# Proteins in tissue of the grooved brain coral Diploria labyrinthiformis from Florida reefs (rows 1–100 of 403)

Tissue on the skeleton of Diploria labyrinthiformis fragments was extracted with detergent, brushing and sonication, capturing the coral animal together with its algal symbionts and associated microbes. Samples from apparently healthy colonies and from colonies with stony coral tissue loss disease are pooled. Peptides were identified against protein sequences from other reef-building corals, Symbiodinium algae and a sample-derived metagenome, because no genome for this species was searched.

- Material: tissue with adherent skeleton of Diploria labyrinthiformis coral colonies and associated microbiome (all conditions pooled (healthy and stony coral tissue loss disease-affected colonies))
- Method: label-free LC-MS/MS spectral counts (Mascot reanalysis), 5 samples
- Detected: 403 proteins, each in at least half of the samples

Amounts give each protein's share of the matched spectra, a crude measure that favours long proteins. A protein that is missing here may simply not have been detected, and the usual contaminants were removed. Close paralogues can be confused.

{"Id": "PLOB_00035837", "Name": "Actin", "Organism": "Porites lobata", "Abundance (%)": 7.3, "Detected in": "5/5"}
{"Id": "AWC38_SpisGene10873", "Name": "Histone H4", "Organism": "Stylophora pistillata", "Abundance (%)": 6.5, "Detected in": "5/5"}
{"Id": "A0A2B4SNI6", "Name": "Tubulin beta chain", "Organism": "Stylophora pistillata", "Abundance (%)": 2.8, "Detected in": "5/5"}
{"Id": "PMEA_00020439", "Name": "Spectrin alpha chain", "Organism": "Pocillopora meandrina", "Abundance (%)": 2.7, "Detected in": "5/5"}
{"Id": "PMEA_00015541", "Name": "Tubulin alpha chain", "Organism": "Pocillopora meandrina", "Abundance (%)": 2.2, "Detected in": "5/5"}
{"Id": "P5673_011710", "Name": "ATP synthase subunit beta", "Organism": "Acropora cervicornis", "Abundance (%)": 2, "Detected in": "5/5"}
{"Id": "PMEA_00016023", "Name": "EF-hand domain-containing protein", "Organism": "Pocillopora meandrina", "Abundance (%)": 1.9, "Detected in": "5/5"}
{"Id": "PMEA_00002586", "Name": "Clathrin heavy chain", "Organism": "Pocillopora meandrina", "Abundance (%)": 1.7, "Detected in": "5/5"}
{"Id": "Flna", "Name": "Filamin-A", "Organism": "Stylophora pistillata", "Abundance (%)": 1.4, "Detected in": "4/5"}
{"Id": "A0A2B4T1C4", "Name": "ATP synthase subunit alpha", "Organism": "Stylophora pistillata", "Abundance (%)": 1.4, "Detected in": "5/5"}
{"Id": "PEVE_00043990", "Name": "ADP-ribosylation factor", "Organism": "Porites evermanni", "Abundance (%)": 1.3, "Detected in": "5/5"}
{"Id": "AWC38_SpisGene5058", "Name": "Myosin heavy chain, striated muscle", "Organism": "Stylophora pistillata", "Abundance (%)": 1.3, "Detected in": "5/5"}
{"Id": "P5673_021639", "Name": "Enolase", "Organism": "Acropora cervicornis", "Abundance (%)": 1.1, "Detected in": "5/5"}
{"Id": "PLOB_00048033", "Name": "Uncharacterized protein", "Organism": "Porites lobata", "Abundance (%)": 1.1, "Detected in": "5/5"}
{"Id": "A0A9W9ZMD0", "Name": "Ras- protein Rab-1A", "Organism": "Desmophyllum pertusum", "Abundance (%)": 1.1, "Detected in": "5/5"}
{"Id": "MGAL_10B092169A", "Name": "Actin", "Organism": "Mytilus galloprovincialis", "Abundance (%)": 1.1, "Detected in": "5/5"}
{"Id": "PLOB_00026455", "Name": "H15 domain-containing protein", "Organism": "Porites lobata", "Abundance (%)": 1, "Detected in": "5/5"}
{"Id": "Hsp90b1", "Name": "Endoplasmin", "Organism": "Stylophora pistillata", "Abundance (%)": 1, "Detected in": "5/5"}
{"Id": "Act87E", "Name": "Actin-87E", "Organism": "Drosophila melanogaster", "Abundance (%)": 0.97, "Detected in": "5/5"}
{"Id": "LOC118404505", "Name": "Elongation factor 1-alpha", "Organism": "Branchiostoma floridae", "Abundance (%)": 0.95, "Detected in": "5/5"}
{"Id": "PMEA_00026380", "Name": "Uncharacterized protein", "Organism": "Pocillopora meandrina", "Abundance (%)": 0.91, "Detected in": "5/5"}
{"Id": "hsp90a.1", "Name": "Heat shock protein HSP 90-alpha 1", "Organism": "Stylophora pistillata", "Abundance (%)": 0.91, "Detected in": "5/5"}
{"Id": "A0AAD9QPL0", "Name": "Ras-related protein Rab-11A", "Organism": "Acropora cervicornis", "Abundance (%)": 0.85, "Detected in": "5/5"}
{"Id": "P5673_032104", "Name": "vesicle-fusing ATPase", "Organism": "Acropora cervicornis", "Abundance (%)": 0.8, "Detected in": "5/5"}
{"Id": "PMEA_00014507", "Name": "Spectrin beta chain", "Organism": "Pocillopora meandrina", "Abundance (%)": 0.75, "Detected in": "5/5"}
{"Id": "IDH2", "Name": "Isocitrate dehydrogenase", "Organism": "Desmophyllum pertusum", "Abundance (%)": 0.59, "Detected in": "4/5"}
{"Id": "P5673_003394", "Name": "Protein disulfide-isomerase", "Organism": "Acropora cervicornis", "Abundance (%)": 0.56, "Detected in": "4/5"}
{"Id": "PMEA_00021912", "Name": "Sorting nexin-2", "Organism": "Pocillopora meandrina", "Abundance (%)": 0.55, "Detected in": "5/5"}
{"Id": "A0ABN8LFA5", "Name": "Glutamate dehydrogenase", "Organism": "Porites evermanni", "Abundance (%)": 0.54, "Detected in": "4/5"}
{"Id": "AWC38_SpisGene2885", "Name": "Tubulin beta chain", "Organism": "Stylophora pistillata", "Abundance (%)": 0.53, "Detected in": "5/5"}
{"Id": "PEVE_00012132", "Name": "phosphoenolpyruvate carboxykinase (GTP)", "Organism": "Porites evermanni", "Abundance (%)": 0.53, "Detected in": "4/5"}
{"Id": "RAB2", "Name": "Ras-related protein Rab-2", "Organism": "Stylophora pistillata", "Abundance (%)": 0.53, "Detected in": "5/5"}
{"Id": "A0AAU9X4Y2", "Name": "ZP domain-containing protein", "Organism": "Pocillopora meandrina", "Abundance (%)": 0.53, "Detected in": "5/5"}
{"Id": "PMEA_00015272", "Name": "Calreticulin", "Organism": "Pocillopora meandrina", "Abundance (%)": 0.48, "Detected in": "4/5"}
{"Id": "A0A2B4S2E1", "Name": "40S ribosomal protein S3", "Organism": "Stylophora pistillata", "Abundance (%)": 0.46, "Detected in": "5/5"}
{"Id": "VHAA", "Name": "H(+)-transporting two-sector ATPase", "Organism": "Stylophora pistillata", "Abundance (%)": 0.45, "Detected in": "5/5"}
{"Id": "PLOB_00026159", "Name": "Histidine kinase/HSP90-like ATPase domain-containing protein", "Organism": "Porites lobata", "Abundance (%)": 0.43, "Detected in": "3/5"}
{"Id": "RpS18", "Name": "Small ribosomal subunit protein uS13", "Organism": "Desmophyllum pertusum", "Abundance (%)": 0.43, "Detected in": "5/5"}
{"Id": "P5673_009254", "Name": "Sodium/potassium-transporting ATPase subunit alpha", "Organism": "Acropora cervicornis", "Abundance (%)": 0.41, "Detected in": "5/5"}
{"Id": "eef1a", "Name": "Elongation factor 1-alpha", "Organism": "Stylophora pistillata", "Abundance (%)": 0.41, "Detected in": "5/5"}
{"Id": "PMEA_00008696", "Name": "FERM domain-containing protein", "Organism": "Pocillopora meandrina", "Abundance (%)": 0.4, "Detected in": "5/5"}
{"Id": "PMEA_00033027", "Name": "ADP/ATP translocase", "Organism": "Pocillopora meandrina", "Abundance (%)": 0.39, "Detected in": "4/5"}
{"Id": "Dync1h1", "Name": "Dynein heavy chain, cytoplasmic", "Organism": "Stylophora pistillata", "Abundance (%)": 0.38, "Detected in": "5/5"}
{"Id": "A0A2B4S254", "Name": "Isocitrate dehydrogenase", "Organism": "Stylophora pistillata", "Abundance (%)": 0.38, "Detected in": "5/5"}
{"Id": "A0A2B4SKV8", "Name": "60 kDa heat shock protein, mitochondrial", "Organism": "Stylophora pistillata", "Abundance (%)": 0.38, "Detected in": "5/5"}
{"Id": "PEVE_00033645", "Name": "Fructose-bisphosphate aldolase", "Organism": "Porites evermanni", "Abundance (%)": 0.37, "Detected in": "4/5"}
{"Id": "ACTN1", "Name": "Alpha-actinin-1", "Organism": "Stylophora pistillata", "Abundance (%)": 0.36, "Detected in": "5/5"}
{"Id": "pdi-2", "Name": "Protein disulfide-isomerase", "Organism": "Stylophora pistillata", "Abundance (%)": 0.36, "Detected in": "3/5"}
{"Id": "AP1B1", "Name": "AP complex subunit beta", "Organism": "Stylophora pistillata", "Abundance (%)": 0.35, "Detected in": "5/5"}
{"Id": "PEVE_00013130", "Name": "creatine kinase", "Organism": "Porites evermanni", "Abundance (%)": 0.35, "Detected in": "4/5"}
{"Id": "PRDX1", "Name": "thioredoxin-dependent peroxiredoxin", "Organism": "Stylophora pistillata", "Abundance (%)": 0.34, "Detected in": "5/5"}
{"Id": "Gnaq", "Name": "Guanine nucleotide-binding protein subunit alpha", "Organism": "Stylophora pistillata", "Abundance (%)": 0.33, "Detected in": "5/5"}
{"Id": "PMEA_00025624", "Name": "AP-2 complex subunit alpha", "Organism": "Pocillopora meandrina", "Abundance (%)": 0.33, "Detected in": "4/5"}
{"Id": "PRDX6_1", "Name": "Peroxiredoxin-6", "Organism": "Desmophyllum pertusum", "Abundance (%)": 0.32, "Detected in": "5/5"}
{"Id": "A0ABN8NVI3", "Name": "L-tryptophan decarboxylase PsiD-like domain-containing protein", "Organism": "Porites lobata", "Abundance (%)": 0.32, "Detected in": "3/5"}
{"Id": "PMEA_00010932", "Name": "Heat shock protein 70", "Organism": "Pocillopora meandrina", "Abundance (%)": 0.32, "Detected in": "5/5"}
{"Id": "A0A2B4RY17", "Name": "Guanine nucleotide-binding protein G(s) subunit alpha", "Organism": "Stylophora pistillata", "Abundance (%)": 0.31, "Detected in": "5/5"}
{"Id": "A0A2B4RKT5", "Name": "Actin-related protein 2-B", "Organism": "Stylophora pistillata", "Abundance (%)": 0.31, "Detected in": "4/5"}
{"Id": "A0AAU9VYN8", "Name": "Histone H2A", "Organism": "Pocillopora meandrina", "Abundance (%)": 0.29, "Detected in": "5/5"}
{"Id": "A0ABN8N376", "Name": "EF-hand domain-containing protein", "Organism": "Porites evermanni", "Abundance (%)": 0.29, "Detected in": "5/5"}
{"Id": "P5673_007829", "Name": "Elongation factor 2", "Organism": "Acropora cervicornis", "Abundance (%)": 0.28, "Detected in": "5/5"}
{"Id": "PMEA_00000730", "Name": "Aspartate aminotransferase", "Organism": "Pocillopora meandrina", "Abundance (%)": 0.28, "Detected in": "5/5"}
{"Id": "Actr3", "Name": "Actin-related protein 3", "Organism": "Stylophora pistillata", "Abundance (%)": 0.28, "Detected in": "5/5"}
{"Id": "ahcy-b", "Name": "Adenosylhomocysteinase", "Organism": "Stylophora pistillata", "Abundance (%)": 0.27, "Detected in": "5/5"}
{"Id": "PLOB_00031356", "Name": "Catalase", "Organism": "Porites lobata", "Abundance (%)": 0.26, "Detected in": "5/5"}
{"Id": "Prdx4", "Name": "thioredoxin-dependent peroxiredoxin", "Organism": "Stylophora pistillata", "Abundance (%)": 0.26, "Detected in": "5/5"}
{"Id": "VHA55", "Name": "Vacuolar proton pump subunit B", "Organism": "Stylophora pistillata", "Abundance (%)": 0.26, "Detected in": "4/5"}
{"Id": "P5673_016859", "Name": "Myosin regulatory light polypeptide 9", "Organism": "Acropora cervicornis", "Abundance (%)": 0.26, "Detected in": "5/5"}
{"Id": "PLOB_00005117", "Name": "EF-hand domain-containing protein", "Organism": "Porites lobata", "Abundance (%)": 0.25, "Detected in": "5/5"}
{"Id": "AP1M1", "Name": "AP-1 complex subunit mu-1", "Organism": "Stylophora pistillata", "Abundance (%)": 0.25, "Detected in": "5/5"}
{"Id": "P5673_030864", "Name": "Phosphate carrier protein", "Organism": "Acropora cervicornis", "Abundance (%)": 0.24, "Detected in": "4/5"}
{"Id": "A0A2B4SWT8", "Name": "small monomeric GTPase", "Organism": "Stylophora pistillata", "Abundance (%)": 0.24, "Detected in": "5/5"}
{"Id": "PMEA_00008543", "Name": "40S ribosomal protein S25", "Organism": "Pocillopora meandrina", "Abundance (%)": 0.24, "Detected in": "5/5"}
{"Id": "TLN1", "Name": "Talin-1", "Organism": "Stylophora pistillata", "Abundance (%)": 0.24, "Detected in": "5/5"}
{"Id": "A0A2B4S4B1", "Name": "14-3-3 protein-like", "Organism": "Stylophora pistillata", "Abundance (%)": 0.24, "Detected in": "5/5"}
{"Id": "IQGAP1", "Name": "Ras GTPase-activating-like protein IQGAP1", "Organism": "Stylophora pistillata", "Abundance (%)": 0.24, "Detected in": "5/5"}
{"Id": "PMEA_00030315", "Name": "ILEI/PANDER domain-containing protein", "Organism": "Pocillopora meandrina", "Abundance (%)": 0.24, "Detected in": "4/5"}
{"Id": "PMEA_00028251", "Name": "Uncharacterized protein", "Organism": "Pocillopora meandrina", "Abundance (%)": 0.23, "Detected in": "5/5"}
{"Id": "PEVE_00038364", "Name": "Coatomer subunit alpha", "Organism": "Porites evermanni", "Abundance (%)": 0.23, "Detected in": "5/5"}
{"Id": "A0A2B4R8X2", "Name": "RNA helicase", "Organism": "Stylophora pistillata", "Abundance (%)": 0.23, "Detected in": "4/5"}
{"Id": "PMEA_00020309", "Name": "Band 7 domain-containing protein", "Organism": "Pocillopora meandrina", "Abundance (%)": 0.22, "Detected in": "4/5"}
{"Id": "A0A2B4RQB8", "Name": "ADP-ribosylation factor", "Organism": "Stylophora pistillata", "Abundance (%)": 0.22, "Detected in": "5/5"}
{"Id": "PMEA_00007414", "Name": "Vinculin", "Organism": "Pocillopora meandrina", "Abundance (%)": 0.22, "Detected in": "4/5"}
{"Id": "PMEA_00033197", "Name": "Aldehyde dehydrogenase domain-containing protein", "Organism": "Pocillopora meandrina", "Abundance (%)": 0.21, "Detected in": "4/5"}
{"Id": "A0A2B4SIK4", "Name": "Ras-like protein RAS2", "Organism": "Stylophora pistillata", "Abundance (%)": 0.21, "Detected in": "4/5"}
{"Id": "A0A2B4RB66", "Name": "60S acidic ribosomal protein P0", "Organism": "Stylophora pistillata", "Abundance (%)": 0.21, "Detected in": "5/5"}
{"Id": "OS493_020146", "Name": "Uncharacterized protein", "Organism": "Desmophyllum pertusum", "Abundance (%)": 0.21, "Detected in": "4/5"}
{"Id": "PMEA_00028264", "Name": "EF-hand domain-containing protein", "Organism": "Pocillopora meandrina", "Abundance (%)": 0.21, "Detected in": "5/5"}
{"Id": "PMEA_00015967", "Name": "Beta'-coat protein", "Organism": "Pocillopora meandrina", "Abundance (%)": 0.21, "Detected in": "5/5"}
{"Id": "GDI1", "Name": "Rab GDP dissociation inhibitor", "Organism": "Stylophora pistillata", "Abundance (%)": 0.2, "Detected in": "4/5"}
{"Id": "P5673_002380", "Name": "T-complex protein 1 subunit eta", "Organism": "Acropora cervicornis", "Abundance (%)": 0.2, "Detected in": "5/5"}
{"Id": "A0A2B4SN84", "Name": "Citrate synthase", "Organism": "Stylophora pistillata", "Abundance (%)": 0.2, "Detected in": "3/5"}
{"Id": "OS493_032504", "Name": "Probable glycerol kinase", "Organism": "Desmophyllum pertusum", "Abundance (%)": 0.2, "Detected in": "4/5"}
{"Id": "PTPN11", "Name": "protein-tyrosine-phosphatase", "Organism": "Stylophora pistillata", "Abundance (%)": 0.2, "Detected in": "4/5"}
{"Id": "A0ABN8MS47", "Name": "Sorting nexin-3", "Organism": "Porites lobata", "Abundance (%)": 0.2, "Detected in": "4/5"}
{"Id": "PMEA_00006131", "Name": "Guanine nucleotide-binding protein G(I) subunit alpha", "Organism": "Pocillopora meandrina", "Abundance (%)": 0.19, "Detected in": "4/5"}
{"Id": "RPS2", "Name": "Small ribosomal subunit protein uS5", "Organism": "Desmophyllum pertusum", "Abundance (%)": 0.19, "Detected in": "4/5"}
{"Id": "A0A2B4S625", "Name": "6-phosphogluconate dehydrogenase, decarboxylating", "Organism": "Stylophora pistillata", "Abundance (%)": 0.19, "Detected in": "5/5"}
{"Id": "PMEA_00033889", "Name": "Aminopeptidase", "Organism": "Pocillopora meandrina", "Abundance (%)": 0.19, "Detected in": "4/5"}
{"Id": "crt", "Name": "3-hydroxybutyryl-CoA dehydratase", "Organism": "Stylophora pistillata", "Abundance (%)": 0.19, "Detected in": "4/5"}

Actin and histone H4 are the most frequently counted proteins, followed by tubulins, spectrin and ATP synthase, a typical profile for animal tissue. Muscle-type myosin heavy chain and alpha-actinin reflect the contractile tissues of the polyp. Names are those of homologues in other coral species.